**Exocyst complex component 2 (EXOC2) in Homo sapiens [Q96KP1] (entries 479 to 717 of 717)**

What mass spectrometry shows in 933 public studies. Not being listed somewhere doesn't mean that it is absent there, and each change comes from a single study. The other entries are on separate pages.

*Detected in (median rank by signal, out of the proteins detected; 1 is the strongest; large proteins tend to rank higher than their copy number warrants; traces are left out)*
cholangiocytes | #3200 of 7500 (1 study)
A549 cells | #3100 of 6900 (21 studies, middle half 2500 to 3300)
A431 cells | #3300 of 8000 (2 studies, 3200 to 3500)
neurons | #2800 of 5800 (1 study)
double-positive cells | #2800 of 5800 (1 study)
glioblastoma stem cells | #2000 of 2900 (2 studies, 1700 to 2400)
right atrial appendage | #2400 of 3900 (1 study)
HUVEC-CS cells | #2900 of 5900 (1 study)
HaCaT cells (Homo sapiens with Human alphaherpesvirus 1) | #2900 of 5800 (1 study)
Huh7 cells | #3300 of 7400 (8 studies, middle half 2700 to 4200)
143B cells | #2500 of 4500 (1 study)
A673 cells | #2900 of 5900 (2 studies, 2100 to 3700)
T cells | #2700 of 5100 (3 studies, 2200 to 2800)
MM.1S cells | #3000 of 6400 (6 studies, 480 to 3700)
frontal cortex | #2400 of 3900 (4 studies, 1700 to 3000)
SK-MEL-147 cells | #3400 of 8000 (1 study)
skin tumor | #3100 of 6500 (1 study)
NIH:OVCAR-3 cells | #2700 of 4900 (1 study)
MNT-1 cells | #2900 of 5800 (2 studies, 2100 to 3700)
AC16 cells | #3100 of 6500 (2 studies, 3000 to 3200)
WaGa cells (Homo sapiens with Merkel cell polyomavirus) | #2500 of 4200 (1 study)
germinal vesicle oocytes | #3000 of 6000 (1 study)
SNU-387 cells | #3100 of 6300 (2 studies, 2800 to 3300)
OCI-AML3 cells | #2700 of 5100 (2 studies, 2700 to 2800)
Calu-3 cells | #3300 of 7400 (2 studies, 3200 to 3400)
monocyte-derived mature dendritic cells (Homo sapiens with Human alphaherpesvirus 2) | #2400 of 3900 (1 study)
AML cells | #3000 of 5800 (4 studies, 1600 to 4100)
Caco-2 cells | #2800 of 5200 (5 studies, 2100 to 4000)
CD34+ bone marrow cells | #2500 of 4100 (1 study)
middle temporal gyrus | #2200 of 3200 (1 study)
nasal mucosa | #2500 of 4000 (1 study)
KM12C cells | #3200 of 6800 (1 study)
PeTa cells | #2400 of 3700 (1 study)
A2780 cells | #3400 of 7600 (2 studies, 3300 to 3600)
colon | #2600 of 4400 (5 studies, 1900 to 2800)
liver | #2800 of 5100 (11 studies, middle half 2400 to 3400)
H460 cells | #3200 of 6500 (1 study)
HMC3 cells | #3600 of 8100 (2 studies, 2600 to 4500)
urinary bladder | #2700 of 4600 (1 study)
KM12SM cells | #3300 of 6700 (1 study)
NT2-D1 cells | #2800 of 5000 (1 study)
MDA-MB-415 cells | #2500 of 4000 (1 study)
HEK293 Flp-In cells | #3700 of 8400 (1 study)
ERα-CALUX cells | #2800 of 4700 (1 study)
SiHa cells (Homo sapiens with Human papillomavirus type 16) | #2500 of 3900 (1 study)
HCT116 cells | #3300 of 6700 (16 studies, middle half 2800 to 3600)
BLM cells | #3500 of 7700 (1 study)
oral squamous cell carcinoma | #2700 of 4600 (1 study)
HepG2 cells | #3500 of 7400 (14 studies, middle half 2900 to 3900)
iPSC-derived midbrain dopaminergic neurons | #3300 of 6800 (2 studies, 3200 to 3500)
HCT-15 cells | #3000 of 5400 (1 study)
intermediate monocytes | #2600 of 4100 (1 study)
NLF cells | #2400 of 3600 (1 study)
AGS cells | #3000 of 5300 (3 studies, 2200 to 3100)
high-grade glioma | #2800 of 4600 (1 study)
N/TERT-1 keratinocytes | #3400 of 6900 (1 study)
THP-1 macrophages | #3100 of 5500 (6 studies, 2000 to 3500)
SW480 and SW620 cells | #2500 of 3700 (1 study)
mature monocyte-derived dendritic cells (Homo sapiens with human herpesvirus 2) | #2600 of 3800 (1 study)
coronary artery smooth muscle cells | #2500 of 3600 (2 studies, 2400 to 2700)
femoral artery | #2500 of 3600 (1 study)
heart | #2800 of 4300 (2 studies, 2600 to 2900)
DKFZ-BT40 cells | #3200 of 5600 (1 study)
IMR-90 cells | #3700 of 7500 (1 study)
SK-OV-3 cells | #3000 of 4900 (2 studies, 2700 to 3200)
acute myeloid leukemia cells | #2800 of 4300 (1 study)
HepAD38 cells | #2800 of 4400 (1 study)
hepatocytes | #2700 of 4100 (3 studies, 1300 to 3500)
NBL-S cells | #2700 of 3900 (1 study)
stem cell-derived islets | #3000 of 4700 (1 study)
iPSC-derived cardiomyocyte differentiation culture | #2900 of 4400 (1 study)
peripheral blood leukocytes | #2800 of 4100 (1 study)
SK-N-BE(2) cells (Homo sapiens with Human alphaherpesvirus 3) | #3300 of 5600 (1 study)
HEK293A cells | #2900 of 4400 (1 study)
LGG275 astrocytoma cells | #3200 of 5300 (1 study)
neural stem cells | #4000 of 8400 (2 studies, 3600 to 4500)
THP-1 cells (Homo sapiens with Semliki Forest virus) | #3100 of 4900 (1 study)
bile duct | #3000 of 4600 (1 study)
kidney | #3000 of 4500 (3 studies, 2400 to 3100)
HBEC3-KT cells | #3000 of 4600 (1 study)
peripheral blood leukemia cells | #3400 of 5600 (3 studies, 2700 to 3700)
pluripotent stem cells | #3400 of 5600 (1 study)
KURAMOCHI cells | #3300 of 5100 (1 study)
naive pluripotent stem cells | #3000 of 4300 (1 study)
trophectoderm-like cells | #4300 of 8600 (1 study)
LS174T cells | #3600 of 6000 (1 study)
CD4+ T cells | #4100 of 7700 (2 studies, 3200 to 5000)
OVSAHO cells | #3300 of 5000 (1 study)
CD4+CCR6+ T cells | #3300 of 5000 (1 study)
prostate cancer cells | #4300 of 8400 (2 studies, 4000 to 4500)
MelJuSo cells | #3800 of 6700 (1 study)
CaOV3 cells | #3300 of 5000 (1 study)
SCaBER cells | #3400 of 5400 (1 study)
skeletal muscle | #3400 of 5100 (1 study)
LP-1 cells | #4300 of 8100 (1 study)
RPMI-8226 cells | #3700 of 6200 (2 studies, 3300 to 4200)
iPSC-derived midbrain progenitor cells | #3900 of 6700 (1 study)
A549 cells (Homo sapiens with Human adenovirus C serotype 5) | #3600 of 5600 (1 study)
tonsil | #3400 of 5000 (1 study)
CD8+ CAR-T cells | #3900 of 6400 (1 study)
peripheral blood AML blasts | #3600 of 5500 (1 study)
VCaP cells | #4200 of 7100 (1 study)
SK-MEL-2 cells | #4100 of 6600 (1 study)
SEM cells | #4600 of 8100 (1 study)
OV231 cells | #4300 of 7200 (1 study)
PEO1 cells | #4200 of 6300 (1 study)
MD55A3 cells | #5000 of 7700 (1 study)

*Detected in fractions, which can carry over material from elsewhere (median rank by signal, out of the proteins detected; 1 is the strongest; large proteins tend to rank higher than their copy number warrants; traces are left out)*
plasma cells, cell surface | #310 of 3500 (1 study)
fibroblasts, organelles | #510 of 6700 (1 study)
fibroblasts, organelles (Homo sapiens with Murine respirovirus) | #550 of 6700 (1 study)
fetal cortex cerebroids, insoluble extracellular matrix fraction | #400 of 2500 (1 study)
cerebral cortex, synaptoneurosomes | #820 of 5400 (1 study)
fibroblasts, nucleus (Homo sapiens with Murine respirovirus) | #910 of 6600 (1 study)
fibroblasts, nucleus | #920 of 6600 (1 study)
brain white matter, myelin | #790 of 4600 (1 study)
Jurkat cells, extracellular vesicles | #770 of 4100 (2 studies, 340 to 1200)
PANC-1 cells, extracellular vesicles | #640 of 2500 (1 study)
HEK293 cells, polysome fractions 9-10 | #700 of 2900 (1 study)
K562 cells, NP-40-soluble fraction | #1000 of 5400 (1 study)
virions (Human betaherpesvirus 5 with Homo sapiens) | #720 of 2800 (1 study)
metastatic melanoma tissue, extracellular vesicles | #1100 of 6000 (1 study)
Huh7 cells, cytoplasm | #1100 of 5700 (1 study)
cerebral cortex, microvessels | #1100 of 6100 (1 study)
angular gyrus, Sarkosyl-soluble fraction | #940 of 4000 (1 study)
engineered vascular tissue, ECM-enriched extract (guanidine) | #1500 of 7800 (1 study)
PC-3 cells, membranes | #1100 of 4600 (1 study)
angular gyrus, sarkosyl-insoluble fraction | #1600 of 7500 (1 study)
spinal cord, synaptoneurosomes | #1400 of 5500 (1 study)
LAPC-4 cells, extracellular vesicles | #1600 of 5600 (1 study)
IMR-90 cells, insoluble fraction | #1800 of 7300 (1 study)
glioblastoma cells, mitochondria-associated membranes | #1900 of 7500 (1 study)
engineered vascular tissue, soluble extract | #2000 of 8100 (1 study)
HEK293F cells, cytoplasm | #1700 of 5700 (1 study)

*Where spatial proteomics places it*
plasma membrane (UniProt gives midbody and midbody ring) | MRC-5 cells, HFFF2 cells, fibroblasts, HEK293 cells, iNeurons
cytosol, including cytoskeleton (UniProt gives midbody and midbody ring) | HCC827 cells, NCI-H322 cells, U251 cells

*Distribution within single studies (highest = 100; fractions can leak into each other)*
hepatic stellate cells 100, liver sinusoidal endothelial cells 76, Kupffer cells 56, hepatocytes 7
foreskin fibroblasts 100, induced pluripotent stem cells 59, embryoid bodies 51
TT cells 100, COR-L24 cells 55, KYSE-270 cells 51, SU.86.86 cells 32
fractions of trophectoderm stem cells: extracellular vesicles 100, nanovesicles 61, whole 44
RPE1 cells 100, HEK293T cells 85, U2OS cells 61, HCT116 cells 55
SNU-387 cells 100, SNU-182 cells 79, Hep3B cells 77, HuH-1 cells 66, down to HuH-6 cells 25
PANC-1 cells 100, Panc 10.05 cells 100, AsPC-1 cells 73, HPAC cells 71, down to SW1990 cells 41
SNU-387 cells 100, SNU-182 cells 80, Hep3B cells 78, HuH-1 cells 67, down to Huh-6 cells 25

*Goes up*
human 1BR3-hTERT immortalized fibroblasts; 6 Gy irradiation (48 h) vs untreated, in PBRM1 knockout cells: 1.3-fold (n=2)
human Calu-3 cells; SARS-CoV-2 infection (24 h) vs mock: 1.5-fold (n=3)
human cerebral organoids derived from stem cells; day 70 vs day 0 of differentiation: 1.4-fold (n=4)
human cerebral organoids derived from stem cells; day 120 vs day 0 of differentiation: 1.4-fold (n=4)
10-week cortical organoids differentiated from human induced pluripotent stem cells vs human induced pluripotent stem cells (UCLiOO017-A-1 line); cortical organoids (IDMA medium) vs undifferentiated iPSCs: 3.1-fold (n=3)
10-week cortical organoids differentiated from human induced pluripotent stem cells vs human induced pluripotent stem cells (UCLiOO017-A-1 line); cortical organoids (BrainPhys medium) vs undifferentiated iPSCs: 2.8-fold (n=3)
extracellular vesicles from human HEK-293T cells; TSPAN2 overexpression vs CD63 overexpression: 1.9-fold (n=3)
extracellular vesicles from human HEK-293T cells; TSPAN3 overexpression vs CD63 overexpression: 2.3-fold (n=3)
human HT-1080 fibrosarcoma cells; miR-940 overexpression vs control pre-miR transfection: 1.5-fold (n=4)
induced hepatocytes differentiated from human iPSCs in culture vs human induced pluripotent stem cells; induced hepatocytes vs iPSCs, both control: 1.5-fold (n=5)
human hiPSC-derived Ngn2-induced neurons vs human hiPSCs; Ngn2-induced neurons (18 days) vs hiPSCs: 1.8-fold (n=2)
H9 human embryonic stem cells differentiating into induced neurons by NGN2 induction; day 12 vs day 0 of neuronal differentiation: 1.4-fold (n=2)
human iPSC-derived NGN2-induced glial-free excitatory neurons (igNeurons) differentiated from iPSCs; day 40 neurons vs undifferentiated iPSCs: 2-fold (n=3)
human iPSC-derived cells carrying doxycycline-inducible NGN2, cultured feeder-free; day 7 of neuronal induction vs undifferentiated iPSCs: 2.3-fold (n=3)
human iPSC-derived cells carrying doxycycline-inducible NGN2, cultured feeder-free; day 14 of neuronal induction vs undifferentiated iPSCs: 2.6-fold (n=3)
human iPSC-derived cardiomyocytes; day 60 vs day 5 of maturation, wild type: 2.6-fold (n=3)
human iPSC-derived cardiomyocytes; day 60 vs day 5 of maturation, cTnC D65A mutant: 1.8-fold (n=3)
human induced pluripotent stem cells differentiated into keratinocytes in culture; day 17 of differentiation vs day 0: 1.6-fold (n=5)
human KOLF2.1J iPSCs differentiated into neurons in culture; day 10 of neuronal differentiation vs undifferentiated iPSCs: 1.8-fold (n=5)
human KOLF2.1J iPSCs differentiated into neurons in culture; day 14 of neuronal differentiation vs undifferentiated iPSCs: 2-fold (n=5)
human KOLF2.1J iPSCs differentiated into neurons in culture; day 21 of neuronal differentiation vs undifferentiated iPSCs: 2-fold (n=5)
human KOLF2.1J iPSCs differentiated into neurons in culture; day 28 of neuronal differentiation vs undifferentiated iPSCs: 2.2-fold (n=5)
human jejunal enteroids derived from adult stem cells; apical-out suspension culture vs Matrigel culture, both in differentiation medium for 6 days: 2-fold (n=4)
liver tissue from patients with hepatocellular carcinoma; hepatocellular carcinoma tumor vs adjacent non-tumor tissue: 1.7-fold (n=124)
human LUHMES cells differentiated towards neurons in culture; day 15 of differentiation vs day 0, wild type: 2.4-fold (n=3)
human MCF7 breast cancer cells; long-term estrogen deprivation vs parental regular medium: 1.5-fold (n=3)
human MDA-MB-231 breast cancer cells; palbociclib (7 days) vs DMSO, in serum-containing medium: 1.5-fold (n=2)
human MDA-MB-231 breast cancer cells; palbociclib (7 days) vs DMSO, serum-free medium for the last 24 h: 1.5-fold (n=3)
human MDA-MB-231 triple-negative breast cancer cells; radioresistant vs parental (radiosensitive): 1.5-fold (n=3)
human MO3.13 oligodendroglial cell line; PMA (96 h) vs untreated: 1.5-fold (n=3)
human NCI-H510 small cell lung cancer cells with doxycycline-inducible ONECUT2; ONECUT2 induction with doxycycline vs uninduced: 1.5-fold (n=4)
human high-grade serous ovarian cancer cells; BCL2 inhibitor (72 h) vs DMSO: 1.7-fold (n=3)
human ReNcell neural stem cells differentiated into neurons; day 8 vs day 0 of neuronal induction, 2D culture: 1.7-fold (n=2)
human ReNcell neural stem cells differentiated into neurons; day 18 vs day 0 of neuronal induction, 2D culture: 1.8-fold (n=2)
human ReNcell neural stem cells differentiated into neurons; day 8 vs day 0 of neuronal induction, 3D culture: 1.6-fold (n=2)
human ReNcell neural stem cells differentiated into neurons; day 18 vs day 0 of neuronal induction, 3D culture: 2-fold (n=2)
human naive pluripotent stem cells differentiated in 2D culture toward trophectoderm; 2% DMSO vs N2B27 medium without DMSO: 1.6-fold
human WI-38 fibroblast cells; aging vs control: 1.4-fold

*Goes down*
primary human brain astrocytes cultured from healthy cortical tissue; SARS-CoV-2 infection vs mock: 1.3-fold (n=3)
primary human brain astrocytes cultured from healthy cortical tissue; HIV-1 and SARS-CoV-2 co-infection vs mock: 1.4-fold (n=3)
primary B cells isolated from human peripheral blood and cultured; EBV infection (4 days) vs uninfected: 1.3-fold (n=3)
primary B cells isolated from human peripheral blood and cultured; EBV infection (7 days) vs uninfected: 1.4-fold (n=3)
primary B cells isolated from human peripheral blood and cultured; EBV infection (14 days) vs uninfected: 1.5-fold (n=3)
frontal cortex tissue homogenates from human donors; cerebral amyloid angiopathy vs non-demented controls (Braak 0-3): 1.5-fold (n=5)
human HEK293 Flp-In T-REx cells; ATP5MG-tFT expression vs no fusion protein: quantified only in no fusion (n=4)
human K029A melanoma cells; chronic BRAF-inhibitor resistant vs parental, both DMSO-treated: 1.3-fold (n=3)
lysosomes isolated by Lyso-IP from human K562 CRISPRi cells (total lysosomal extract); ATP6V1E1 knockdown vs non-targeting control: 1.5-fold (n=3)
human LNCaP prostate cancer cells vs human RWPE-1 benign prostate epithelial cells; LNCaP prostate cancer cells vs benign RWPE-1 cells, both in MEM: 2.1-fold (n=3)
human PaTu-8902 pancreatic cancer cells; 500 nM brequinar (7 days) vs DMSO: 1.4-fold (n=3)
human SEM B-cell acute lymphoblastic leukemia cells carrying an auxin-inducible degron on CTCF; CTCF degradation by IAA (48 h) vs untreated: 1.5-fold (n=3)
human SKOV3-IP1 ovarian cancer cells; 500 nM decitabine vs untreated: 1.6-fold (n=3)
human SW620 colorectal cancer cells; oxaliplatin vs untreated, both with OGT knockdown: quantified only in siOGT (n=3)

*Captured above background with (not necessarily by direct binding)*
anti-CK1α immunoprecipitates from human cultured cells; wild-type (2 h) CK1α pull-down vs CK1α knockout: 2.3-fold (n=4)
immunoprecipitates from human HEK293 cells expressing mouse FAME; FAME immunoprecipitation vs negative control immunoprecipitation: 2.5-fold (n=6)
APEX2 proximity-labelling streptavidin pull-downs from human HEK293 Flp-In T-REx cells; APEX2-ULK1 vs APEX2 alone, both with FIP200 siRNA: 2.3-fold (n=3)
pull-downs from the nuclear fraction of DSP-crosslinked human HEK293-F cells; anti-CCT3 IP vs mock IgG IP, nuclear fraction: quantified only in nucleus CCT3 (n=4)
anti-GFP pull-downs from human HEK293T cells transiently expressing split-Venus fragments; FAM134C homodimer pull-down vs Venus fragments alone: quantified only in FAM134C homodimer (n=3)
anti-AAK1 immunoprecipitates from human hTERT RPE1 cells; anti-AAK1 IP from wild-type vs AAK1 knockout cells: 5.5-fold (n=4)
anti-FLAG pull-downs from human MDA-MB-231 cells; Flag-UBL3 pull-down vs Flag empty vector: 7.5-fold (n=3)
anti-HSP27 immunoprecipitations from human PC-3 prostate cancer cells; HSP27 immunoprecipitation vs beads-only control: 3.8-fold (n=3)
anti-gH immunoprecipitates from human TIME microvascular endothelial cells; anti-gH IP of cells with wild-type gO virions vs uninfected cells: quantified only in WT virions (n=3)

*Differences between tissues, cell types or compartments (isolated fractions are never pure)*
Homo sapiens A549 cells; late vs early endosomes, infected without amphotericin B: 2-fold lower (n=3)
extracellular vesicles isolated by density gradient from postmortem brain tissue of individuals with Alzheimer's disease; density fraction 4 (endo-lysosomal-enriched EVs) vs fraction 1 (plasma membrane-enriched EVs): 3.1-fold higher (n=8)
extracellular vesicles isolated by density gradient from postmortem brain tissue of individuals with Alzheimer's disease; density fraction 8 vs fraction 1: 2.7-fold higher (n=5)
Homo sapiens CD4+ T cells; nucleus vs cytosol, resting cells: 3.8-fold lower (n=3)
Homo sapiens CD4+ T cells; membrane/organelle fraction vs cytosol, resting cells: 2.1-fold lower (n=3)
Homo sapiens; fibroblasts vs iPSCs: 1.7-fold higher (n=3)
Homo sapiens; foreskin fibroblasts vs H9 embryonic stem cells: 1.4-fold higher (n=3)
Homo sapiens; foreskin fibroblasts vs HS980 embryonic stem cells: 1.4-fold higher (n=3)
Homo sapiens HBMEC/ciB cells; plasma membrane vs crude membrane in HBMEC/ciB cells: 1.6-fold higher (n=3)
Homo sapiens; hepatic stellate cells vs hepatocytes: 11-fold higher (n=3)
Homo sapiens; liver sinusoidal endothelial cells vs hepatocytes: 8.5-fold higher (n=3)
human neural stem cells; nucleus vs whole cell input: 1.6-fold lower (n=4)
human neural stem cells; nucleus vs cytosol: 1.8-fold lower (n=4)
human SW480 colorectal cancer cells; small extracellular vesicles vs cell lysate: 15-fold higher (n=3)
human SW480 colorectal cancer cells; large extracellular vesicles vs cell lysate: 9.3-fold higher (n=3)
human SW620 colorectal cancer cells; small extracellular vesicles vs cell lysate: 2.7-fold higher (n=3)
Homo sapiens trophectoderm stem cells; extracellular vesicles vs whole cell lysate: 2.5-fold higher (n=6)

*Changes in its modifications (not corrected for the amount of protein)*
S404 phosphorylation (Q96KP1): human HaCaT cells; 10% serum (10 min) vs untreated: 20-fold lower (n=4)
S431 phosphorylation (Q96KP1): human RPE1 epithelial cells; DYRK1B-SFB overexpression (doxycycline, 36 h) vs DYRK1B control line: 1.6-fold higher (n=2)
S431 phosphorylation (Q96KP1): human pluripotent stem cells differentiating into cerebral organoids; 4 days vs 0 min of differentiation: 1.7-fold higher (n=4)
S431 phosphorylation (Q96KP1): human pluripotent stem cells differentiating into cerebral organoids; 8 days vs 0 min of differentiation: 1.9-fold higher (n=4)
S432 phosphorylation (Q96KP1): human cardiac myocytes (HCM) in culture; 10% serum (10 min) vs untreated: 1.6-fold higher (n=4)
S432 phosphorylation (Q96KP1): human NCI-H358 lung cancer cells; MRTX1257 (24 h) vs DMSO: 1.7-fold higher (n=4)
S432 phosphorylation (Q96KP1): human HMEC-1 microvascular endothelial cells; calcium ionophore-derived EVs (30 min) vs PBS: 1.7-fold lower (n=3)
S432 phosphorylation (Q96KP1): human OVCAR5 ovarian cancer cells; cisplatin for 24 h vs untreated, V5-CT45 cells: 4.4-fold lower (n=4)
S432 phosphorylation (Q96KP1): human RPE1 epithelial cells; DYRK1B-SFB overexpression (doxycycline, 36 h) vs DYRK1B control line: 2.2-fold higher (n=2)
S432 phosphorylation (Q96KP1): differentiated human SGBS adipocytes at day 12; 2 µM rosiglitazone vs solvent control: quantified only in solvent (n=4)
S432 phosphorylation (Q96KP1): differentiated human SGBS adipocytes at day 12 vs human SGBS preadipocytes; differentiated adipocytes (solvent) vs preadipocytes: 6-fold higher (n=4)
S432 phosphorylation (Q96KP1): human pluripotent stem cells differentiating into cerebral organoids; 4 days vs 0 min of differentiation: 1.9-fold higher (n=4)
S432 phosphorylation (Q96KP1): human pluripotent stem cells differentiating into cerebral organoids; 8 days vs 0 min of differentiation: 1.9-fold higher (n=4)
S435 phosphorylation (Q96KP1): human ML-1 cells; 10% serum (10 min) vs untreated: 2.5-fold higher (n=4)
S435 phosphorylation (Q96KP1): human retinal pigment epithelial cells; okadaic acid vs untreated: 1.9-fold higher (n=3)
T440 phosphorylation (Q96KP1): human cardiac myocytes (HCM) in culture; 10% serum (10 min) vs untreated: 1.5-fold lower (n=4)
T440 phosphorylation (Q96KP1): human PANC-1 pancreatic carcinoma cells; vvDD-IL2 vaccinia virus infection vs mock: 2.2-fold lower (n=4)
T440 phosphorylation (Q96KP1): human retinal pigment epithelial cells; okadaic acid vs untreated: 1.4-fold higher (n=3)